## RNA-cross-linked proteins recovered by OOPS from lag-phase Escherichia coli K-12 DH5α (rows 1–262 of 1051)

Lag-phase E. coli DH5α cultures (optical density 0.1, M9 salts with 10% LB) were UV-irradiated at 254 nm to cross-link proteins to RNA. Lysates were partitioned by acidic phenol-chloroform phase separation (OOPS), and protein-RNA adducts collecting at the interphase were washed, digested and quantified with TMT tags. The interphase is enriched for RNA-bound proteins but also carries some other proteins; the study defined true RNA binders separately by their sensitivity to RNase.

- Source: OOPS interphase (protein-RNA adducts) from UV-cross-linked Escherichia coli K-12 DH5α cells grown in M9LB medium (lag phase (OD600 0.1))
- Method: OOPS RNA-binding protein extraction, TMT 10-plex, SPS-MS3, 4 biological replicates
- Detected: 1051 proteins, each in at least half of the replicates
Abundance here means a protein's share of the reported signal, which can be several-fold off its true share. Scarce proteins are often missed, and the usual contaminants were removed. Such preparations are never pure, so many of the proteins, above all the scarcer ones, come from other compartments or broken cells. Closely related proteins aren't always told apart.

- rpsA, Small ribosomal subunit protein bS1 [P0AG67]  53000 ppm, annotated in: cytoplasm
- rpsG, Small ribosomal subunit protein uS7 [P02359]  28000 ppm
- rplD, Large ribosomal subunit protein uL4 [P60723]  22000 ppm
- rplB, Large ribosomal subunit protein uL2 [P60422]  20000 ppm
- fusA, Elongation factor G [P0A6M8]  15000 ppm, annotated in: cytoplasm
- rpoB, DNA-directed RNA polymerase subunit beta [P0A8V2]  15000 ppm
- rpoC, DNA-directed RNA polymerase subunit beta' [P0A8T7]  13000 ppm
- tig, Trigger factor [P0A850]  12000 ppm, annotated in: cytoplasm
- pnp, Polyribonucleotide nucleotidyltransferase [P05055]  9900 ppm, annotated in: cytoplasm
- infB, Translation initiation factor IF-2 [P0A705]  9800 ppm, annotated in: cytoplasm
- tufB, Elongation factor Tu 2 [P0CE48]  8500 ppm, annotated in: cytoplasm and cell inner membrane
- rpsC, Small ribosomal subunit protein uS3 [P0A7V3]  8300 ppm
- ileS, Isoleucine--tRNA ligase [P00956]  7000 ppm, annotated in: cytoplasm
- rpsD, Small ribosomal subunit protein uS4 [P0A7V8]  6700 ppm
- gltB, Glutamate synthase [NADPH] large chain [P09831]  6600 ppm
- rplI, Large ribosomal subunit protein bL9 [P0A7R1]  6500 ppm
- ompA, Outer membrane protein A [P0A910]  6400 ppm, annotated in: cell outer membrane
- deaD, ATP-dependent RNA helicase DeaD [P0A9P6]  6300 ppm, annotated in: cytoplasm
- gapA, Glyceraldehyde-3-phosphate dehydrogenase A [P0A9B2]  5800 ppm, annotated in: cytoplasm
- rplC, Large ribosomal subunit protein uL3 [P60438]  5700 ppm
- topA, DNA topoisomerase 1 [P06612]  5700 ppm
- yhgF, Protein YhgF [P46837]  5600 ppm
- alaS, Alanine--tRNA ligase [P00957]  5500 ppm, annotated in: cytoplasm
- rnb, Exoribonuclease 2 [P30850]  5200 ppm, annotated in: cytoplasm
- cspC, Cold shock-like protein CspC [P0A9Y6]  5000 ppm, annotated in: cytoplasm
- cspA, Cold shock protein CspA [P0A9X9]  4800 ppm, annotated in: cytoplasm
- rne, Ribonuclease E [P21513]  4800 ppm, annotated in: cytoplasm and cell inner membrane
- aceE, Pyruvate dehydrogenase E1 component [P0AFG8]  4600 ppm
- purL, Phosphoribosylformylglycinamidine synthase [P15254]  4500 ppm, annotated in: cytoplasm
- glyA, Serine hydroxymethyltransferase [P0A825]  4500 ppm, annotated in: cytoplasm
- der, GTPase Der [P0A6P5]  4500 ppm
- rnr, Ribonuclease R [P21499]  4500 ppm, annotated in: cytoplasm
- gyrA, DNA gyrase subunit A [P0AES4]  4400 ppm, annotated in: cytoplasm
- lpp, Major outer membrane lipoprotein Lpp [P69776]  4300 ppm, annotated in: cell outer membrane and secreted
- rplT, Large ribosomal subunit protein bL20 [P0A7L3]  4200 ppm
- rplR, Large ribosomal subunit protein uL18 [P0C018]  4100 ppm
- ompC, Outer membrane porin C [P06996]  4100 ppm, annotated in: cell outer membrane
- lepA, Elongation factor 4 [P60785]  4100 ppm, annotated in: cell inner membrane
- eno, Enolase [P0A6P9]  4100 ppm, annotated in: cytoplasm and cytoskeleton
- aceF, Dihydrolipoyllysine-residue acetyltransferase component of pyruvate dehydrogenase complex [P06959]  4000 ppm
- dnaK, Chaperone protein DnaK [P0A6Y8]  4000 ppm, annotated in: cytoplasm and cell inner membrane
- rplV, Large ribosomal subunit protein uL22 [P61175]  4000 ppm
- rplO, Large ribosomal subunit protein uL15 [P02413]  4000 ppm
- metG, Methionine--tRNA ligase [P00959]  3900 ppm, annotated in: cytoplasm
- valS, Valine--tRNA ligase [P07118]  3900 ppm, annotated in: cytoplasm
- rplW, Large ribosomal subunit protein uL23 [P0ADZ0]  3900 ppm
- icd, Isocitrate dehydrogenase [NADP] [P08200]  3800 ppm
- glyS, Glycine--tRNA ligase beta subunit [P00961]  3700 ppm, annotated in: cytoplasm
- pheT, Phenylalanine--tRNA ligase beta subunit [P07395]  3700 ppm, annotated in: cytoplasm
- purH, Bifunctional purine biosynthesis protein PurH [P15639]  3700 ppm
- ompF, Outer membrane porin F [P02931]  3600 ppm, annotated in: cell outer membrane
- leuS, Leucine--tRNA ligase [P07813]  3600 ppm, annotated in: cytoplasm
- rplA, Large ribosomal subunit protein uL1 [P0A7L0]  3600 ppm
- pflB, Formate acetyltransferase 1 [P09373]  3600 ppm, annotated in: cytoplasm
- ppiD, Periplasmic chaperone PpiD [P0ADY1]  3600 ppm, annotated in: cell inner membrane
- acnB, Aconitate hydratase B [P36683]  3500 ppm
- rpsE, Small ribosomal subunit protein uS5 [P0A7W1]  3500 ppm
- metE, 5-methyltetrahydropteroyltriglutamate--homocysteine methyltransferase [P25665]  3500 ppm
- adhE, Bifunctional aldehyde-alcohol dehydrogenase AdhE [P0A9Q7]  3500 ppm
- ppc, Phosphoenolpyruvate carboxylase [P00864]  3400 ppm
- rpoD, RNA polymerase sigma factor RpoD [P00579]  3400 ppm, annotated in: cytoplasm
- gnd, 6-phosphogluconate dehydrogenase, decarboxylating [P00350]  3300 ppm
- rho, Transcription termination factor Rho [P0AG30]  3300 ppm
- atpA, ATP synthase subunit alpha [P0ABB0]  3300 ppm, annotated in: cell inner membrane
- rpsF, Small ribosomal subunit protein bS6 [P02358]  3200 ppm
- rpsU, Small ribosomal subunit protein bS21 [P68679]  3200 ppm
- atpD, ATP synthase subunit beta [P0ABB4]  3200 ppm, annotated in: cell inner membrane
- lysS, Lysine--tRNA ligase [P0A8N3]  3200 ppm, annotated in: cytoplasm
- tsf, Elongation factor Ts [P0A6P1]  3000 ppm, annotated in: cytoplasm
- rpsB, Small ribosomal subunit protein uS2 [P0A7V0]  3000 ppm
- pgk, Phosphoglycerate kinase [P0A799]  2900 ppm, annotated in: cytoplasm
- nusA, Transcription termination/antitermination protein NusA [P0AFF6]  2900 ppm, annotated in: cytoplasm
- proS, Proline--tRNA ligase [P16659]  2900 ppm, annotated in: cytoplasm
- rplM, Large ribosomal subunit protein uL13 [P0AA10]  2800 ppm
- lpdA, Dihydrolipoyl dehydrogenase [P0A9P0]  2800 ppm, annotated in: cytoplasm and cell inner membrane
- clpB, Chaperone protein ClpB [P63284]  2800 ppm, annotated in: cytoplasm
- ptsI, Phosphoenolpyruvate-protein phosphotransferase [P08839]  2800 ppm, annotated in: cytoplasm
- asnS, Asparagine--tRNA ligase [P0A8M0]  2800 ppm, annotated in: cytoplasm
- groEL, Chaperonin GroEL [P0A6F5]  2800 ppm, annotated in: cytoplasm
- cspE, Cold shock-like protein CspE [P0A972]  2800 ppm, annotated in: cytoplasm
- trmA, tRNA/tmRNA (uracil-C(5))-methyltransferase [P23003]  2700 ppm
- rpsH, Small ribosomal subunit protein uS8 [P0A7W7]  2700 ppm
- typA, GTP-binding protein TypA/BipA [P32132]  2700 ppm
- rpsI, Small ribosomal subunit protein uS9 [P0A7X3]  2600 ppm
- rhlE, ATP-dependent RNA helicase RhlE [P25888]  2600 ppm, annotated in: cytoplasm
- rpsL, Small ribosomal subunit protein uS12 [P0A7S3]  2500 ppm
- rpsM, Small ribosomal subunit protein uS13 [P0A7S9]  2500 ppm
- glnS, Glutamine--tRNA ligase [P00962]  2500 ppm, annotated in: cytoplasm
- rplE, Large ribosomal subunit protein uL5 [P62399]  2500 ppm
- gpmA, 2,3-bisphosphoglycerate-dependent phosphoglycerate mutase [P62707]  2400 ppm
- leuC, 3-isopropylmalate dehydratase large subunit [P0A6A6]  2400 ppm
- dppA, Dipeptide-binding protein [P23847]  2400 ppm, annotated in: periplasm
- hrpA, ATP-dependent RNA helicase HrpA [P43329]  2400 ppm
- pheS, Phenylalanine--tRNA ligase alpha subunit [P08312]  2400 ppm, annotated in: cytoplasm
- rlmL, Ribosomal RNA large subunit methyltransferase K/L [P75864]  2400 ppm, annotated in: cytoplasm
- rplX, Large ribosomal subunit protein uL24 [P60624]  2300 ppm
- talB, Transaldolase B [P0A870]  2300 ppm, annotated in: cytoplasm
- carB, Carbamoyl phosphate synthase large chain [P00968]  2300 ppm
- nuoG, NADH-quinone oxidoreductase subunit G [P33602]  2300 ppm, annotated in: cytoplasm and cell inner membrane
- aspS, Aspartate--tRNA ligase [P21889]  2300 ppm, annotated in: cytoplasm
- purA, Adenylosuccinate synthetase [P0A7D4]  2300 ppm, annotated in: cytoplasm
- rluC, Ribosomal large subunit pseudouridine synthase C [P0AA39]  2300 ppm
- tktA, Transketolase 1 [P27302]  2300 ppm
- rplF, Large ribosomal subunit protein uL6 [P0AG55]  2200 ppm
- pyrG, CTP synthase [P0A7E5]  2200 ppm, annotated in: cytoplasm
- pykF, Pyruvate kinase I [P0AD61]  2200 ppm
- hfq, RNA-binding protein Hfq [P0A6X3]  2200 ppm, annotated in: cytoplasm
- bamA, Outer membrane protein assembly factor BamA [P0A940]  2200 ppm, annotated in: cell outer membrane
- rluB, Ribosomal large subunit pseudouridine synthase B [P37765]  2200 ppm
- rlmN, Dual-specificity RNA methyltransferase RlmN [P36979]  2200 ppm, annotated in: cytoplasm
- rpsR, Small ribosomal subunit protein bS18 [P0A7T7]  2200 ppm
- pheA, Bifunctional chorismate mutase/prephenate dehydratase [P0A9J8]  2200 ppm, annotated in: cytoplasm
- thiI, tRNA sulfurtransferase [P77718]  2200 ppm, annotated in: cytoplasm
- rplQ, Large ribosomal subunit protein bL17 [P0AG44]  2100 ppm
- gadA, Glutamate decarboxylase alpha [P69908]  2100 ppm
- argS, Arginine--tRNA ligase [P11875]  2100 ppm, annotated in: cytoplasm
- rplN, Large ribosomal subunit protein uL14 [P0ADY3]  2100 ppm
- yfiF, Uncharacterized tRNA/rRNA methyltransferase YfiF [P0AGJ5]  2100 ppm
- ffh, Signal recognition particle protein [P0AGD7]  2100 ppm, annotated in: cytoplasm
- proQ, RNA chaperone ProQ [P45577]  2100 ppm, annotated in: cytoplasm
- sucA, 2-oxoglutarate dehydrogenase E1 component [P0AFG3]  2000 ppm
- thrS, Threonine--tRNA ligase [P0A8M3]  2000 ppm, annotated in: cytoplasm
- katE, Catalase HPII [P21179]  2000 ppm, annotated in: cytoplasm
- hflX, GTPase HflX [P25519]  2000 ppm, annotated in: cytoplasm
- rpmC, Large ribosomal subunit protein uL29 [P0A7M6]  2000 ppm
- thrA, Bifunctional aspartokinase/homoserine dehydrogenase 1 [P00561]  2000 ppm
- ahpC, Alkyl hydroperoxide reductase C [P0AE08]  2000 ppm, annotated in: cytoplasm
- tgt, Queuine tRNA-ribosyltransferase [P0A847]  2000 ppm
- ftsH, ATP-dependent zinc metalloprotease FtsH [P0AAI3]  1900 ppm, annotated in: cell inner membrane
- rpmB, Large ribosomal subunit protein bL28 [P0A7M2]  1900 ppm
- rplK, Large ribosomal subunit protein uL11 [P0A7J7]  1900 ppm
- infC, Translation initiation factor IF-3 [P0A707]  1900 ppm, annotated in: cytoplasm
- obgE, GTPase ObgE/CgtA [P42641]  1900 ppm, annotated in: cytoplasm
- pepD, Cytosol non-specific dipeptidase [P15288]  1900 ppm
- polA, DNA polymerase I [P00582]  1900 ppm
- cysK, Cysteine synthase A [P0ABK5]  1900 ppm
- cysI, Sulfite reductase [NADPH] hemoprotein beta-component [P17846]  1800 ppm
- secA, Protein translocase subunit SecA [P10408]  1800 ppm, annotated in: cell inner membrane and cytoplasm
- kduD, 2-dehydro-3-deoxy-D-gluconate 5-dehydrogenase [P37769]  1800 ppm
- rpsS, Small ribosomal subunit protein uS19 [P0A7U3]  1800 ppm
- nuoC, NADH-quinone oxidoreductase subunit C/D [P33599]  1800 ppm, annotated in: cytoplasm and cell inner membrane
- srmB, ATP-dependent RNA helicase SrmB [P21507]  1800 ppm, annotated in: cytoplasm
- serA, D-3-phosphoglycerate dehydrogenase [P0A9T0]  1800 ppm
- glpK, Glycerol kinase [P0A6F3]  1800 ppm
- purT, Formate-dependent phosphoribosylglycinamide formyltransferase [P33221]  1800 ppm
- rpoA, DNA-directed RNA polymerase subunit alpha [P0A7Z4]  1700 ppm
- rpsJ, Small ribosomal subunit protein uS10 [P0A7R5]  1700 ppm
- asnB, Asparagine synthetase B [glutamine-hydrolyzing] [P22106]  1700 ppm
- leuB, 3-isopropylmalate dehydrogenase [P30125]  1700 ppm, annotated in: cytoplasm
- rpsK, Small ribosomal subunit protein uS11 [P0A7R9]  1700 ppm
- ybiT, Probable ATP-binding protein YbiT [P0A9U3]  1700 ppm
- rplS, Large ribosomal subunit protein bL19 [P0A7K6]  1700 ppm
- grxB, Glutaredoxin 2 [P0AC59]  1600 ppm
- rpmA, Large ribosomal subunit protein bL27 [P0A7L8]  1600 ppm
- pepN, Aminopeptidase N [P04825]  1600 ppm, annotated in: cell inner membrane
- ompX, Outer membrane protein X [P0A917]  1600 ppm, annotated in: cell outer membrane
- mukB, Chromosome partition protein MukB [P22523]  1600 ppm, annotated in: cytoplasm and nucleoid
- prfB, Peptide chain release factor RF2 [P07012]  1600 ppm, annotated in: cytoplasm
- leuA, 2-isopropylmalate synthase [P09151]  1600 ppm, annotated in: cytoplasm
- hns, DNA-binding protein H-NS [P0ACF8]  1600 ppm, annotated in: cytoplasm and nucleoid
- pcnB, Poly(A) polymerase I [P0ABF1]  1600 ppm, annotated in: cytoplasm and cell inner membrane
- yebC, Probable transcriptional regulatory protein YebC [P0A8A0]  1600 ppm, annotated in: cytoplasm
- ettA, Energy-dependent translational throttle protein EttA [P0A9W3]  1600 ppm, annotated in: cytoplasm
- nrdA, Ribonucleoside-diphosphate reductase 1 subunit alpha [P00452]  1600 ppm
- uvrB, UvrABC system protein B [P0A8F8]  1500 ppm, annotated in: cytoplasm
- purD, Phosphoribosylamine--glycine ligase [P15640]  1500 ppm
- rpsN, Small ribosomal subunit protein uS14 [P0AG59]  1500 ppm
- gyrB, DNA gyrase subunit B [P0AES6]  1500 ppm, annotated in: cytoplasm
- truB, tRNA pseudouridine synthase B [P60340]  1500 ppm
- rhlB, ATP-dependent RNA helicase RhlB [P0A8J8]  1500 ppm, annotated in: cytoplasm
- iscS, Cysteine desulfurase IscS [P0A6B7]  1500 ppm, annotated in: cytoplasm
- rplU, Large ribosomal subunit protein bL21 [P0AG48]  1500 ppm
- hslU, ATP-dependent protease ATPase subunit HslU [P0A6H5]  1500 ppm, annotated in: cytoplasm
- yidC, Membrane protein insertase YidC [P25714]  1500 ppm, annotated in: cell inner membrane
- yncE, Uncharacterized protein YncE [P76116]  1500 ppm
- dps, DNA protection during starvation protein [P0ABT2]  1400 ppm, annotated in: cytoplasm and nucleoid
- rapA, RNA polymerase-associated protein RapA [P60240]  1400 ppm
- tyrS, Tyrosine--tRNA ligase [P0AGJ9]  1400 ppm, annotated in: cytoplasm
- clpA, ATP-dependent Clp protease ATP-binding subunit ClpA [P0ABH9]  1400 ppm
- tolC, Outer membrane protein TolC [P02930]  1400 ppm, annotated in: cell outer membrane
- fbaA, Fructose-bisphosphate aldolase class 2 [P0AB71]  1400 ppm
- ssb, Single-stranded DNA-binding protein [P0AGE0]  1400 ppm
- gltX, Glutamate--tRNA ligase [P04805]  1400 ppm, annotated in: cytoplasm
- purB, Adenylosuccinate lyase [P0AB89]  1400 ppm
- ftsY, Signal recognition particle receptor FtsY [P10121]  1400 ppm, annotated in: cell inner membrane and cytoplasm
- mnmG, tRNA uridine 5-carboxymethylaminomethyl modification enzyme MnmG [P0A6U3]  1400 ppm, annotated in: cytoplasm
- adk, Adenylate kinase [P69441]  1400 ppm, annotated in: cytoplasm
- ybeZ, PhoH-like protein [P0A9K3]  1400 ppm, annotated in: cytoplasm
- suhB, Nus factor SuhB [P0ADG4]  1400 ppm, annotated in: cytoplasm
- guaA, GMP synthase [glutamine-hydrolyzing] [P04079]  1300 ppm
- rpsQ, Small ribosomal subunit protein uS17 [P0AG63]  1300 ppm
- pal, Peptidoglycan-associated lipoprotein [P0A912]  1300 ppm, annotated in: cell outer membrane
- secD, Protein translocase subunit SecD [P0AG90]  1300 ppm, annotated in: cell inner membrane
- zwf, Glucose-6-phosphate 1-dehydrogenase [P0AC53]  1300 ppm
- rplJ, Large ribosomal subunit protein uL10 [P0A7J3]  1300 ppm
- glmS, Glutamine--fructose-6-phosphate aminotransferase [isomerizing] [P17169]  1300 ppm, annotated in: cytoplasm
- eda, KHG/KDPG aldolase [P0A955]  1300 ppm, annotated in: cytoplasm
- serC, Phosphoserine aminotransferase [P23721]  1300 ppm, annotated in: cytoplasm
- rpsT, Small ribosomal subunit protein bS20 [P0A7U7]  1300 ppm
- pta, Phosphate acetyltransferase [P0A9M8]  1300 ppm, annotated in: cytoplasm
- bcp, Peroxiredoxin Bcp [P0AE52]  1300 ppm
- hisS, Histidine--tRNA ligase [P60906]  1200 ppm, annotated in: cytoplasm
- ttcA, tRNA-cytidine(32) 2-sulfurtransferase [P76055]  1200 ppm, annotated in: cytoplasm
- cysJ, Sulfite reductase [NADPH] flavoprotein alpha-component [P38038]  1200 ppm
- htpG, Chaperone protein HtpG [P0A6Z3]  1200 ppm, annotated in: cytoplasm and cell inner membrane
- gcd, Quinoprotein glucose dehydrogenase [P15877]  1200 ppm, annotated in: cell inner membrane
- speA, Biosynthetic arginine decarboxylase [P21170]  1200 ppm, annotated in: periplasm
- pssA, CDP-diacylglycerol--serine O-phosphatidyltransferase PssA [P23830]  1200 ppm, annotated in: cytoplasm and cell inner membrane
- surA, Chaperone SurA [P0ABZ6]  1200 ppm, annotated in: periplasm
- thrC, Threonine synthase [P00934]  1200 ppm
- purC, Phosphoribosylaminoimidazole-succinocarboxamide synthase [P0A7D7]  1200 ppm
- pgi, Glucose-6-phosphate isomerase [P0A6T1]  1200 ppm, annotated in: cytoplasm
- sucC, Succinate--CoA ligase [ADP-forming] subunit beta [P0A836]  1200 ppm
- gpmI, 2,3-bisphosphoglycerate-independent phosphoglycerate mutase [P37689]  1200 ppm
- rbfA, 30S ribosome-binding factor [P0A7G2]  1200 ppm, annotated in: cytoplasm
- skp, Chaperone protein Skp [P0AEU7]  1200 ppm, annotated in: periplasm
- yajQ, Nucleotide-binding protein YajQ [P0A8E7]  1200 ppm
- kduI, 4-deoxy-L-threo-5-hexosulose-uronate ketol-isomerase [Q46938]  1200 ppm
- katG, Catalase-peroxidase [P13029]  1200 ppm
- osmY, Osmotically-inducible protein Y [P0AFH8]  1200 ppm, annotated in: periplasm
- uvrA, UvrABC system protein A [P0A698]  1100 ppm, annotated in: cytoplasm
- nusB, Transcription antitermination protein NusB [P0A780]  1100 ppm
- serS, Serine--tRNA ligase [P0A8L1]  1100 ppm, annotated in: cytoplasm
- leuD, 3-isopropylmalate dehydratase small subunit [P30126]  1100 ppm
- guaB, Inosine-5'-monophosphate dehydrogenase [P0ADG7]  1100 ppm
- glf, UDP-galactopyranose mutase [P37747]  1100 ppm
- rpoS, RNA polymerase sigma factor RpoS [P13445]  1100 ppm, annotated in: cytoplasm
- accD, Acetyl-coenzyme A carboxylase carboxyl transferase subunit beta [P0A9Q5]  1100 ppm, annotated in: cytoplasm
- rlmI, Ribosomal RNA large subunit methyltransferase I [P75876]  1100 ppm, annotated in: cytoplasm
- prlC, Oligopeptidase A [P27298]  1100 ppm
- yicC, Endoribonuclease YicC [P23839]  1100 ppm
- sucB, Dihydrolipoyllysine-residue succinyltransferase component of 2-oxoglutarate dehydrogenase complex [P0AFG6]  1100 ppm
- gltD, Glutamate synthase [NADPH] small chain [P09832]  1100 ppm
- lon, Lon protease [P0A9M0]  1000 ppm, annotated in: cytoplasm
- mdh, Malate dehydrogenase [P61889]  1000 ppm
- ftsZ, Cell division protein FtsZ [P0A9A6]  1000 ppm, annotated in: cytoplasm
- rplP, Large ribosomal subunit protein uL16 [P0ADY7]  1000 ppm
- purM, Phosphoribosylformylglycinamidine cyclo-ligase [P08178]  1000 ppm, annotated in: cytoplasm
- crr, PTS system glucose-specific EIIA component [P69783]  1000 ppm, annotated in: cytoplasm
- talA, Transaldolase A [P0A867]  1000 ppm, annotated in: cytoplasm
- sucD, Succinate--CoA ligase [ADP-forming] subunit alpha [P0AGE9]  1000 ppm
- rsmA, Ribosomal RNA small subunit methyltransferase A [P06992]  1000 ppm, annotated in: cytoplasm
- ppa, Inorganic pyrophosphatase [P0A7A9]  1000 ppm, annotated in: cytoplasm
- rpsP, Small ribosomal subunit protein bS16 [P0A7T3]  1000 ppm
- selB, Selenocysteine-specific elongation factor [P14081]  1000 ppm, annotated in: cytoplasm
- mreB, Cell shape-determining protein MreB [P0A9X4]  1000 ppm, annotated in: cytoplasm
- clpX, ATP-dependent Clp protease ATP-binding subunit ClpX [P0A6H1]  1000 ppm
- crp, DNA-binding transcriptional dual regulator CRP [P0ACJ8]  990 ppm
- truD, tRNA pseudouridine synthase D [Q57261]  980 ppm
- ahpF, Alkyl hydroperoxide reductase subunit F [P35340]  980 ppm
- accC, Biotin carboxylase [P24182]  960 ppm
- secY, Protein translocase subunit SecY [P0AGA2]  960 ppm, annotated in: cell inner membrane
- tcyJ, L-cystine-binding protein TcyJ [P0AEM9]  960 ppm, annotated in: periplasm
- dsbA, Thiol:disulfide interchange protein DsbA [P0AEG4]  960 ppm, annotated in: periplasm
- damX, Cell division protein DamX [P11557]  950 ppm, annotated in: cell inner membrane
- sodA, Superoxide dismutase [Mn] [P00448]  940 ppm
- osmC, Peroxiredoxin OsmC [P0C0L2]  930 ppm, annotated in: cytoplasm
- rluD, Ribosomal large subunit pseudouridine synthase D [P33643]  930 ppm, annotated in: cytoplasm
- dusC, tRNA-dihydrouridine(16) synthase [P33371]  930 ppm
- tcdA, tRNA threonylcarbamoyladenosine dehydratase [Q46927]  920 ppm, annotated in: membrane
- ompT, Protease 7 [P09169]  910 ppm, annotated in: cell outer membrane
- ydgH, Protein YdgH [P76177]  910 ppm

Ribosomal proteins, elongation factors, RNA polymerase subunits and many tRNA synthetases lead the list. Ribonucleases and RNA chaperones also rank high, including PNPase, RNase E, RNase II, RNase R, the helicase DeaD and the cold shock proteins CspA and CspC. Abundant outer membrane proteins such as OmpA, OmpC, OmpF and Lpp are also recovered, so not every protein here binds RNA.